**XP_003481579.1 hsc70-interacting protein, Sus scrofa**

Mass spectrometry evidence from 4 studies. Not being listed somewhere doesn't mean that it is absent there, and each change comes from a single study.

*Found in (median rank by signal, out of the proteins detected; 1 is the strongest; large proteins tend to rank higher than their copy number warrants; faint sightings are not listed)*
• muscle satellite cells; no. 480 of 2700 (1 study)
• skeletal muscle (thigh); no. 420 of 1700 (1 study)
• skeletal muscle (upper arm); no. 420 of 1600 (1 study)
• skeletal muscle; no. 450 of 1800 (2 studies, 420 to 480)
• triceps brachii muscle; no. 370 of 950 (1 study)
• biceps femoris muscle; no. 400 of 910 (1 study)
• maxillary alveolar bone; no. 280 of 430 (1 study)
• heart; no. 560 of 1300 (2 studies, 480 to 630)